## Subcellular compartment assignments of proteins in mouse liver 10 minutes after EGF (1 to 144 of 432)

Mice were given epidermal growth factor (EGF), which activates its receptor EGFR. The receptor is abundant on hepatocytes and is internalised by endocytosis after activation. Ten minutes later the liver was separated into six fractions by sequential fractionation and analysed by data-independent acquisition mass spectrometry, and proteins were assigned to compartments from their fractionation profiles.

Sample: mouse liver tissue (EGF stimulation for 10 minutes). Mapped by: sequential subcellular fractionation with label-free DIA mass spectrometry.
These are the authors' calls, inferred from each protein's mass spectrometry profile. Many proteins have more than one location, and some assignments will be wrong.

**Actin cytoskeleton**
* Actbl2 (Beta-actin-like protein 2)
* Actn1 (Alpha-actinin-1)
* Actr10 (Actin-related protein 10)
* Actr2 (Actin-related protein 2)
* Actr3 (Actin-related protein 3)
* Arpc1b (Actin-related protein 2/3 complex subunit 1B)
* Arpc2 (Actin-related protein 2/3 complex subunit 2)
* Arpc3 (Actin-related protein 2/3 complex subunit 3)
* Arpc4 (Actin-related protein 2/3 complex subunit 4)
* Arpc5 (Actin-related protein 2/3 complex subunit 5)
* Arpc5l (Actin-related protein 2/3 complex subunit 5-like protein)
* Cap1 (Adenylyl cyclase-associated protein 1)  annotated in UniProt as cell membrane
* Capza1 (F-actin-capping protein subunit alpha-1)
* Capza2 (F-actin-capping protein subunit alpha-2)
* Capzb (F-actin-capping protein subunit beta)
* Cfl1 (Cofilin-1)
* Cfl2 (Cofilin-2)
* Coro1b (Coronin-1B)
* Dctn4 (Dynactin subunit 4)
* Flnb (Filamin-B)
* Fscn1 (Fascin)
* Lasp1 (LIM and SH3 domain protein 1)
* Pfn1 (Profilin-1)
* Tln2 (Talin-2)
* Tmod3 (Tropomodulin-3)
* Tpm1 (Tropomyosin alpha-1 chain)
* Tpm3 (Tropomyosin alpha-3 chain)
* Tpm4 (Tropomyosin alpha-4 chain)

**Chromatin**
* Ddx18 (ATP-dependent RNA helicase DDX18)
* H1-2 (Histone H1.2)
* H1-4 (Histone H1.4)
* Hmgb2 (High mobility group protein B2)
* Msh2 (DNA mismatch repair protein Msh2)
* Smc1a (Structural maintenance of chromosomes protein 1A)
* Smc2 (Structural maintenance of chromosomes protein 2)
* Smc3 (Structural maintenance of chromosomes protein 3)
* Ssrp1 (FACT complex subunit SSRP1)
* Supt16h (FACT complex subunit SPT16)

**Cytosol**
* Aars1 (Alanine--tRNA ligase, cytoplasmic)
* Atg3 (Ubiquitin-like-conjugating enzyme ATG3)
* Cars1 (Cysteine--tRNA ligase, cytoplasmic)
* Cbr1 (Carbonyl reductase [NADPH] 1)
* Cdc37 (Hsp90 co-chaperone Cdc37)
* Cndp2 (Cytosolic non-specific dipeptidase)
* Dpyd (Dihydropyrimidine dehydrogenase [NADP(+)])
* Eif5b (Eukaryotic translation initiation factor 5B)
* Fah (Fumarylacetoacetase)
* Gale (UDP-glucose 4-epimerase)
* Galk1 (Galactokinase)
* Galm (Galactose mutarotase)
* Gart (Trifunctional purine biosynthetic protein adenosine-3)
* Gbe1 (1,4-alpha-glucan-branching enzyme)
* Gfus (GDP-L-fucose synthase)
* Glo1 (Lactoylglutathione lyase)
* Gss (Glutathione synthetase)
* Gstt1 (Glutathione S-transferase theta-1)
* Hprt1 (Hypoxanthine-guanine phosphoribosyltransferase)
* Hspa4 (Heat shock 70 kDa protein 4)
* Impa1 (Inositol monophosphatase 1)
* Mat2a (S-adenosylmethionine synthase isoform type-2)
* Mpi (Mannose-6-phosphate isomerase)
* Naprt (Nicotinate phosphoribosyltransferase)
* Nrdc (Nardilysin)  annotated in UniProt as mitochondrion and cell projection
* Oplah (5-oxoprolinase)
* Pgls (6-phosphogluconolactonase)
* Pgm1 (Phosphoglucomutase-1)
* Pgm3 (Phosphoacetylglucosamine mutase)
* Pgp (Glycerol-3-phosphate phosphatase)
* Phpt1 (14 kDa phosphohistidine phosphatase)
* Ppcs (Phosphopantothenate--cysteine ligase)
* Prdx2 (Peroxiredoxin-2)
* Qprt (Nicotinate-nucleotide pyrophosphorylase [carboxylating])
* Sars1 (Serine--tRNA ligase, cytoplasmic)
* Sgta (Small glutamine-rich tetratricopeptide repeat-containing protein alpha)
* Srm (Spermidine synthase)
* Taldo1 (Transaldolase)
* Txndc17 (Thioredoxin domain-containing protein 17)
* Uap1l1 (UDP-N-acetylhexosamine pyrophosphorylase-like protein 1)
* Uba6 (Ubiquitin-like modifier-activating enzyme 6)

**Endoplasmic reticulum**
* Alg11 (GDP-Man:Man(3)GlcNAc(2)-PP-Dol alpha-1,2-mannosyltransferase)
* Asph (Aspartyl/asparaginyl beta-hydroxylase)
* Atp2a2 (Sarcoplasmic/endoplasmic reticulum calcium ATPase 2)
* Canx (Calnexin)
* Colgalt1 (Procollagen galactosyltransferase 1)
* Cyp51a1 (Lanosterol 14-alpha demethylase)
* Ddost (Dolichyl-diphosphooligosaccharide--protein glycosyltransferase 48 kDa subunit)
* Dhcr7 (7-dehydrocholesterol reductase)
* Dhrs7b (Dehydrogenase/reductase SDR family member 7B)
* Dpm3 (Dolichol-phosphate mannosyltransferase subunit 3)
* Emc3 (ER membrane protein complex subunit 3)
* Ephx1 (Epoxide hydrolase 1)
* Erlin1 (Erlin-1)
* Ermp1 (Endoplasmic reticulum metallopeptidase 1)
* Erp29 (Endoplasmic reticulum resident protein 29)
* Erp44 (Endoplasmic reticulum resident protein 44)
* Fkbp2 (Peptidyl-prolyl cis-trans isomerase FKBP2)
* Gpat4 (Glycerol-3-phosphate acyltransferase 4)
* H6pd (GDH/6PGL endoplasmic bifunctional protein)
* Itpr2 (Inositol 1,4,5-trisphosphate-gated calcium channel ITPR2)
* Lpgat1 (Acyl-CoA:lysophosphatidylglycerol acyltransferase 1)
* Lss (Lanosterol synthase)
* Mia3 (Transport and Golgi organization protein 1 homolog)
* Minpp1 (Multiple inositol polyphosphate phosphatase 1)
* Mogs (Mannosyl-oligosaccharide glucosidase)
* P4hb (Protein disulfide-isomerase)
* Pdia3 (Protein disulfide-isomerase A3)
* Pdia4 (Protein disulfide-isomerase A4)
* Pdia5 (Protein disulfide-isomerase A5)
* Pigs (GPI-anchor transamidase component PIGS)
* Plod1 (Procollagen-lysine,2-oxoglutarate 5-dioxygenase 1)
* Plod3 (Multifunctional procollagen lysine hydroxylase and glycosyltransferase LH3)
* Pofut1 (GDP-fucose protein O-fucosyltransferase 1)
* Por (NADPH--cytochrome P450 reductase)
* Rcn1 (Reticulocalbin-1)
* Rdh11 (Retinol dehydrogenase 11)
* Reep6 (Receptor expression-enhancing protein 6)
* Rpn1 (Dolichyl-diphosphooligosaccharide--protein glycosyltransferase subunit 1)
* Sec61a1 (Protein transport protein Sec61 subunit alpha isoform 1)
* Sec61b (Protein transport protein Sec61 subunit beta)
* Sec62 (Translocation protein SEC62)
* Sec63 (Translocation protein SEC63 homolog)
* Serpinh1 (Serpin H1)
* Sgpl1 (Sphingosine-1-phosphate lyase 1)
* Slc27a4 (Long-chain fatty acid transport protein 4)
* Spcs2 (Signal peptidase complex subunit 2)
* Spcs3 (Signal peptidase complex subunit 3)
* Srpra (Signal recognition particle receptor subunit alpha)
* Ssr1 (Translocon-associated protein subunit alpha)
* Stt3b (Dolichyl-diphosphooligosaccharide--protein glycosyltransferase subunit STT3B)
* Tbl2 (Transducin beta-like protein 2)
* Tecr (Very-long-chain enoyl-CoA reductase)
* Tmx1 (Thioredoxin-related transmembrane protein 1)
* Tmx3 (Protein disulfide-isomerase TMX3)
* Txndc12 (Thioredoxin domain-containing protein 12)
* Txndc5 (Thioredoxin domain-containing protein 5)
* Ubac2 (Ubiquitin-associated domain-containing protein 2)

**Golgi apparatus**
* B3gat3 (Galactosylgalactosylxylosylprotein 3-beta-glucuronosyltransferase 3)
* Golga5 (Golgin subfamily A member 5)
* Golim4 (Golgi integral membrane protein 4)
* Man1a1 (Mannosyl-oligosaccharide 1,2-alpha-mannosidase IA)
* Man2a1 (Alpha-mannosidase 2)
* Mgat1 (Alpha-1,3-mannosyl-glycoprotein 2-beta-N-acetylglucosaminyltransferase)

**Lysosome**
* Ctsa (Lysosomal protective protein)
* Ctsb (Cathepsin B)

Compartment markers fall where expected. H6pd and Ssr1 are assigned to the ER, the Golgi alpha-mannosidases and Mgat1 to the Golgi, and peroxisomal beta-oxidation enzymes to the peroxisome. These compartment assignments do not by themselves show where individual proteins move after stimulation.